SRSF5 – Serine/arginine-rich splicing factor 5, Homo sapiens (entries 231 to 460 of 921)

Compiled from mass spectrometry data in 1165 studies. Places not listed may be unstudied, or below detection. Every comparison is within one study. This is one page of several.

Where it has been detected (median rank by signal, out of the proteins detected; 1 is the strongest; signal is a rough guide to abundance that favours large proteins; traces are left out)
K562 cells [rank 1400 of 6100 (21 studies, middle half 860 to 1900)]
adrenal gland [rank 1400 of 5600 (2 studies, 970 to 1800)]
osteosarcoma cells [rank 1500 of 7100 (1 study)]
THP-1 cells (Homo sapiens with Semliki Forest virus) [rank 1300 of 4900 (1 study)]
fibroblasts (Homo sapiens with Human betaherpesvirus 5) [rank 1500 of 6900 (1 study)]
A549 cells (Homo sapiens with Severe acute respiratory syndrome coronavirus 2) [rank 1200 of 4500 (3 studies, 1200 to 2100)]
giant cell tumor of bone cells [rank 1500 of 7000 (1 study)]
iPSC-derived neural cells [rank 1700 of 8300 (1 study)]
ECRF24 cells [rank 1100 of 3300 (1 study)]
U937 cells [rank 1400 of 5400 (6 studies, 730 to 1700)]
SK-MEL-147 cells [rank 1700 of 8000 (1 study)]
naive T cells [rank 1400 of 5400 (1 study)]
MDA-MB-415 cells [rank 1200 of 4000 (1 study)]
A549 cells (Homo sapiens with Simian adenovirus Y25 with Severe acute respiratory syndrome coronavirus 2) [rank 1500 of 6400 (1 study)]
Panc-1 cells [rank 1500 of 6200 (6 studies, 1200 to 2200)]
peripheral blood leukemia cells [rank 1400 of 5600 (3 studies, 1400 to 1900)]
BE(2)-C cells [rank 1400 of 5400 (2 studies)]
MCF-7 cells [rank 1300 of 4600 (30 studies, middle half 1100 to 1600)]
astrocytes (Homo sapiens with Human immunodeficiency virus 1 with Severe acute respiratory syndrome coronavirus 2) [rank 1400 of 5600 (1 study)]
ME-1 cells [rank 1400 of 5800 (1 study)]
MO3.13 cells [rank 760 of 1600 (3 studies, 640 to 1100)]
A431 cells [rank 1500 of 6200 (4 studies, 660 to 1900)]
aortic endothelial cells [rank 1500 of 6100 (2 studies, 1100 to 1900)]
HD-MB03 cells [rank 1200 of 4300 (2 studies, 980 to 1500)]
trophoblast stem cells [rank 1400 of 5200 (2 studies, 1300 to 1500)]
Ishikawa cells [rank 1400 of 5400 (2 studies, 1100 to 1700)]
HepG2 cells [rank 1500 of 6000 (20 studies, middle half 1200 to 1700)]
monocytes [rank 1200 of 3900 (1 study)]
HCT116 cells [rank 1400 of 5400 (32 studies, middle half 1100 to 1700)]
MelJuSo cells [rank 1400 of 5000 (2 studies, 1200 to 1500)]
JeKo-1 cells [rank 1400 of 5500 (1 study)]
KG-1 cells [rank 1500 of 6000 (1 study)]
MM.1S cells [rank 1400 of 5600 (8 studies, middle half 1100 to 1600)]
LNCaP cells [rank 1500 of 6000 (7 studies, 1000 to 2200)]
thyroid [rank 850 of 1900 (1 study)]
SCaBER cells [rank 1400 of 5400 (1 study)]
iPSC-derived cardiomyocytes [rank 1300 of 4600 (8 studies, middle half 860 to 1600)]
SKM-1 cells [rank 1500 of 6000 (1 study)]
Kasumi-1 cells [rank 1400 of 5200 (2 studies, 1300 to 1500)]
LN-229 cells [rank 1000 of 2900 (1 study)]
VCaP cells [rank 1500 of 6300 (2 studies, 1200 to 1900)]
RD cells [rank 1700 of 7700 (2 studies, 1600 to 1800)]
LUHMES cells [rank 1300 of 4700 (2 studies, 460 to 2200)]
THP-1 macrophages [rank 1300 of 4800 (9 studies, middle half 1000 to 1700)]
BT-20 cells [rank 1500 of 6000 (2 studies, 1200 to 1900)]
endothelial colony forming cells [rank 1800 of 8300 (1 study)]
SK-BR-3 cells [rank 1500 of 5600 (3 studies, 780 to 3300)]
SK-MEL-28 cells [rank 1600 of 7000 (2 studies, 1500 to 1800)]
mesenchymal stem cells [rank 1400 of 5100 (4 studies, 1000 to 1700)]
endothelial cells [rank 1000 of 2700 (2 studies, 61 to 2000)]
NCI-H292 cells [rank 1500 of 6000 (1 study)]
SW480 cells [rank 1600 of 6700 (8 studies, middle half 1100 to 2100)]
seminal vesicle [rank 850 of 1800 (1 study)]
colon organoids [rank 1400 of 4800 (2 studies, 1000 to 1700)]
HPNE cells [rank 1400 of 4900 (1 study)]
AsPC-1 cells [rank 1500 of 5300 (2 studies, 880 to 2000)]
MKL-1 cells (Homo sapiens with Merkel cell polyomavirus) [rank 1300 of 3900 (1 study)]
LS180 cells [rank 2100 of 11000 (1 study)]
HCC1937 cells [rank 1300 of 4100 (1 study)]
KMS-34 cells [rank 1400 of 4700 (1 study)]
LS174T cells [rank 1400 of 4700 (2 studies, 1100 to 1600)]
BLM cells [rank 1800 of 7700 (1 study)]
MNT-1 cells [rank 1500 of 5800 (2 studies, 1500 to 1600)]
cancer cell lines [rank 1700 of 6900 (2 studies, 1500 to 1900)]
Burkitt lymphoma tumor [rank 1400 of 4900 (1 study)]
iPSC-derived myoblasts [rank 1500 of 5700 (1 study)]
CD34+ hematopoietic stem/progenitor cells [rank 1700 of 7000 (1 study)]
iPS cells [rank 1300 of 3800 (4 studies, 1100 to 2000)]
pericytes (Homo sapiens with Severe acute respiratory syndrome coronavirus 2) [rank 1600 of 6500 (1 study)]
mesangial cells [rank 1700 of 6800 (1 study)]
U2OS cells [rank 1400 of 5000 (19 studies, middle half 1300 to 1700)]
ACHN cells [rank 1200 of 3400 (1 study)]
iPSC-derived cortical neurons [rank 1500 of 5500 (2 studies, 1300 to 1700)]
peripheral blood mononuclear cells [rank 1600 of 5900 (5 studies, 750 to 2200)]
HEL92.1.7 cells [rank 1600 of 5800 (1 study)]
dermal lymphatic endothelial cells [rank 1400 of 4600 (1 study)]
lung airway cells [rank 790 of 1500 (1 study)]
LPS141 cells [rank 1700 of 6600 (1 study)]
amniotic fluid cells [rank 1100 of 2700 (1 study)]
dermal microvascular endothelial cells [rank 1700 of 6700 (2 studies, 1500 to 1900)]
articular chondrocytes [rank 1800 of 7200 (1 study)]
BEAS-2B cells [rank 1500 of 5100 (2 studies, 850 to 2100)]
PLB-985 cells [rank 1600 of 5900 (1 study)]
LGG275 astrocytoma cells [rank 1500 of 5300 (1 study)]
SK-HEP-1 cells [rank 1300 of 3600 (1 study)]
HUVEC [rank 1600 of 6000 (7 studies, 820 to 2600)]
anus [rank 1000 of 2600 (1 study)]
induced neurons [rank 1600 of 5900 (5 studies, 110 to 2100)]
colorectal tumor [rank 1600 of 6100 (3 studies, 380 to 1900)]
DU145 cells [rank 1600 of 6200 (2 studies, 1600 to 1700)]
stem cell-derived cardiomyocyte aggregates [rank 1300 of 4000 (1 study)]
HL-60 cells [rank 1600 of 5700 (3 studies, 1100 to 2000)]
SGBS preadipocytes [rank 1100 of 2600 (1 study)]
cancer-associated fibroblasts [rank 1700 of 6700 (2 studies, 1200 to 2200)]
epithelium overlying fibroblastic foci [rank 1100 of 2500 (1 study)]
cortical plate [rank 1100 of 2600 (1 study)]
GAMG cells [rank 1800 of 7000 (2 studies, 1500 to 2000)]
CD4+ CAR-T cells [rank 1500 of 5100 (1 study)]
astrocytes (Homo sapiens with Severe acute respiratory syndrome coronavirus 2) [rank 1600 of 5600 (1 study)]
liver sinusoidal endothelial cells [rank 1700 of 6800 (1 study)]
IMR-32 cells [rank 1200 of 3200 (1 study)]
CD3+ T cells [rank 1200 of 3100 (1 study)]
urothelial cells (Homo sapiens with BK polyomavirus) [rank 1800 of 7500 (1 study)]
teratoma [rank 1200 of 3400 (1 study)]
tumor interstitial fluid [rank 1000 of 2200 (1 study)]
SK-N-BE(2) cells (Homo sapiens with Human alphaherpesvirus 3) [rank 1600 of 5600 (1 study)]
ABC-1 cells [rank 1200 of 3300 (1 study)]
SW1990 cells [rank 1800 of 7000 (1 study)]
SET-2 cells [rank 1600 of 5900 (1 study)]
regulatory T cells [rank 1200 of 3100 (1 study)]
urothelial cells [rank 1900 of 7500 (1 study)]
NB4 cells [rank 1500 of 4900 (2 studies, 1300 to 1700)]
Caco-2 cells [rank 1500 of 4900 (4 studies, 990 to 3000)]
iPSC-derived podocytes [rank 1300 of 3400 (1 study)]
brain endothelial cells [rank 2000 of 8500 (1 study)]
HUVEC-CS cells [rank 1700 of 5900 (1 study)]
nasal epithelium ALI culture [rank 1400 of 4300 (1 study)]
prostate cancer organoids [rank 1800 of 7100 (1 study)]
iPSC-derived dopaminergic neurons [rank 2000 of 8800 (1 study)]
iPSC-derived neurons [rank 1800 of 6800 (6 studies, 760 to 2500)]
enteroids [rank 1700 of 6300 (1 study)]
DKFZ-BT40 cells [rank 1600 of 5600 (1 study)]
synovial membrane [rank 1800 of 7000 (1 study)]
SK-MEL-2 cells [rank 1800 of 6600 (1 study)]
HaCaT cells [rank 1500 of 4900 (6 studies, 1000 to 1800)]
low-density neutrophils [rank 1300 of 3200 (1 study)]
nasal epithelium ALI culture (Homo sapiens with Severe acute respiratory syndrome coronavirus 2) [rank 1400 of 4300 (1 study)]
Calu-3 cells [rank 1900 of 7400 (2 studies, 1800 to 2000)]
Caco-2 cells (Homo sapiens with Severe acute respiratory syndrome coronavirus 2) [rank 1600 of 5100 (4 studies, 1100 to 3100)]
pericytes (Homo sapiens with Human immunodeficiency virus 1 with Severe acute respiratory syndrome coronavirus 2) [rank 1800 of 6500 (1 study)]
HEK293 Flp-In cells [rank 2000 of 8400 (1 study)]
colorectal adenoma [rank 1600 of 5200 (2 studies, 1200 to 2000)]
iPSC-derived skeletal muscle cells [rank 760 of 1200 (1 study)]
OMM2.5 cells [rank 1300 of 3400 (1 study)]
pluripotent stem cell-derived neurons [rank 1400 of 4100 (1 study)]
SKOV3-IP1 cells [rank 1800 of 6300 (1 study)]
kidney endothelial cells [rank 2100 of 8500 (1 study)]
NB1 cells [rank 2000 of 8300 (2 studies)]
NCI-H1650 cells [rank 1300 of 3300 (1 study)]
monocyte-derived macrophages [rank 1700 of 5700 (5 studies, 320 to 2200)]
IMR-90 cells [rank 1900 of 7500 (1 study)]
pancreatic duct-like organoids [rank 1600 of 5200 (2 studies, 800 to 2400)]
skull bone marrow [rank 1500 of 4300 (1 study)]
duodenum [rank 770 of 1200 (1 study)]
A549 cells [rank 1800 of 6300 (25 studies, middle half 1500 to 2100)]
Huh7 cells (Homo sapiens with Severe acute respiratory syndrome coronavirus 2) [rank 1700 of 5900 (2 studies, 1500 to 2000)]
glioma stem cells [rank 1900 of 7000 (3 studies, 860 to 2300)]
PL45 cells [rank 1100 of 2500 (1 study)]
RC-K8 cells [rank 2000 of 7800 (1 study)]
dermal fibroblasts [rank 1700 of 5700 (9 studies, middle half 1500 to 1800)]
AC16 cells (Homo sapiens with Severe acute respiratory syndrome coronavirus 2) [rank 1500 of 4400 (1 study)]
ovary [rank 1400 of 3600 (2 studies, 1100 to 1600)]
ARPE-19 cells [rank 1800 of 6600 (2 studies, 1800 to 1900)]
Caki-2 cells [rank 1300 of 3300 (1 study)]
NCI-H2030 cells [rank 1700 of 5600 (2 studies, 1300 to 2100)]
peripheral blood leukocytes [rank 1500 of 4100 (1 study)]
naive pluripotent stem cells [rank 1500 of 4300 (1 study)]
C1R cells [rank 1100 of 2200 (1 study)]
umbilical cord blood [rank 1100 of 2200 (1 study)]
coronary artery endothelial cells [rank 1600 of 4700 (3 studies, 1400 to 1900)]
A549-hACE2 cells [rank 1900 of 6700 (1 study)]
A1847 cells [rank 1500 of 4400 (1 study)]
Caki-1 cells [rank 1200 of 2800 (2 studies, 1100 to 1300)]
chronic lymphocytic leukemia cells [rank 1400 of 3800 (3 studies, 840 to 1500)]
PL-21 cells [rank 1700 of 5700 (1 study)]
SeAx cells [rank 1400 of 3500 (1 study)]
T47D cells [rank 1600 of 4800 (7 studies, 780 to 3500)]
AC16 cells [rank 1900 of 6500 (2 studies, 1700 to 2000)]
KYSE-270 cells [rank 2100 of 8300 (1 study)]
UPMD2 cells [rank 1300 of 3200 (1 study)]
lung [rank 1800 of 5800 (5 studies, 960 to 2600)]
vertebra bone marrow [rank 1700 of 5400 (1 study)]
intestine [rank 1100 of 2200 (1 study)]
TT cells [rank 2100 of 8100 (1 study)]
lung endothelial cells [rank 2100 of 8500 (1 study)]
jejunal enteroids [rank 1900 of 6700 (1 study)]
H1299 cells [rank 1800 of 5900 (2 studies, 1700 to 1800)]
SU.86.86 cells [rank 2100 of 7900 (1 study)]
A549-hACE2 cells (Homo sapiens with Severe acute respiratory syndrome coronavirus 2) [rank 1900 of 6700 (1 study)]
limbal epithelial stem cells [rank 1500 of 4100 (1 study)]
A431/CCKBR cells [rank 1400 of 3500 (1 study)]
cortical organoids [rank 1600 of 4900 (4 studies, 900 to 2200)]
A2780 cells [rank 1800 of 6100 (4 studies, 1100 to 2700)]
Calu-3 cells (Homo sapiens with Severe acute respiratory syndrome coronavirus 2) [rank 2000 of 7400 (3 studies, 1900 to 2400)]
MCF10A cells [rank 1800 of 6000 (8 studies, middle half 1600 to 2100)]
esophagus [rank 1600 of 4600 (4 studies, 1400 to 2900)]
colon [rank 1400 of 3500 (6 studies, 640 to 3100)]
hTERT RPE-1 cells [rank 2100 of 7800 (2 studies, 1600 to 2600)]
HT-29 cells [rank 2000 of 7100 (6 studies, 1300 to 3100)]
exocrine pancreas parenchyma [rank 1200 of 2500 (1 study)]
NCI-H838 cells [rank 1300 of 3100 (1 study)]
cortical neurons [rank 1100 of 2200 (1 study)]
HepAD38 cells [rank 1600 of 4400 (1 study)]
retinal pigment epithelium [rank 2000 of 7100 (1 study)]
pancreatic β-like cell spheroids [rank 1200 of 2400 (1 study)]
iPSC-derived midbrain dopaminergic neurons [rank 2000 of 6800 (2 studies)]
NCI-H1568 cells [rank 2000 of 7200 (1 study)]
HPAC cells [rank 1600 of 4300 (2 studies, 1300 to 1800)]
renal proximal tubular epithelial cells (Homo sapiens with BK polyomavirus) [rank 2100 of 7500 (1 study)]
conventional CD4+ T cells [rank 1300 of 3000 (1 study)]
iPSC-derived astrocytes [rank 2000 of 6800 (4 studies, 1700 to 4300)]
renal proximal tubular epithelial cells [rank 2100 of 7500 (1 study)]
NCM460 cells [rank 880 of 1300 (1 study)]
RH36 cells [rank 1600 of 4300 (1 study)]
C3A cells [rank 1400 of 3400 (1 study)]
gingival fibroblasts (Homo sapiens with Human alphaherpesvirus 1) [rank 1700 of 5200 (1 study)]
ovarian tumor [rank 2100 of 7300 (3 studies, 1900 to 2400)]
embryoid bodies [rank 2100 of 7200 (1 study)]
UM-UC-3 cells [rank 1600 of 4100 (2 studies, 1100 to 2100)]
2102Ep cells [rank 1400 of 3200 (1 study)]
A549 cells (Homo sapiens with Influenza A virus) [rank 2100 of 7100 (4 studies, 1700 to 2400)]
Huh7 cells (Homo sapiens with Dengue virus) [rank 1000 of 1800 (1 study)]
pancreatic cancer cell lines [rank 1500 of 3500 (1 study)]
HSMM-C3 cells [rank 1600 of 4100 (1 study)]
LNCaP-abl cells [rank 1100 of 1900 (1 study)]
proximal tubular epithelial cells [rank 2000 of 6400 (1 study)]
451Lu cells [rank 1600 of 4000 (1 study)]
pancreatic cancer cells [rank 2000 of 6300 (3 studies, 990 to 4300)]
MDA-MB-231 cells [rank 1700 of 4700 (35 studies, middle half 1200 to 2100)]
liver endothelial cells [rank 2300 of 8400 (1 study)]
CD8+ T cells [rank 1300 of 2600 (3 studies, 650 to 1400)]
glioblastoma cells [rank 2000 of 6400 (5 studies, 960 to 2200)]
HFFF2 cells (Homo sapiens with Human betaherpesvirus 5) [rank 2100 of 6800 (1 study)]
143B cells [rank 1700 of 4500 (1 study)]
C-28/I2 cells [rank 1600 of 3800 (1 study)]
HPAF-II cells [rank 1600 of 3800 (2 studies, 1400 to 1700)]
LM3 cells [rank 1800 of 5300 (1 study)]
HepaRG cells [rank 1200 of 2400 (1 study)]
fibroblasts [rank 2100 of 6800 (5 studies, 1100 to 2500)]
adipose-derived stem cells [rank 1400 of 3100 (1 study)]